## Chlorocebus sabaeus BSDC1 BSD domain containing 1

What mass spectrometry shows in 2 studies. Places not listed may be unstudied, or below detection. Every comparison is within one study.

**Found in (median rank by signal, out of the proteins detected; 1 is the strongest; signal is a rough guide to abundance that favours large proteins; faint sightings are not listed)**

- Vero E6 cells (Chlorocebus sabaeus with Severe acute respiratory syndrome coronavirus 2) [#3500 of 6100 (1 study)]
- Vero E6 cells [#3700 of 6100 (1 study)]
- COS-7 cells [#4200 of 7900 (1 study)]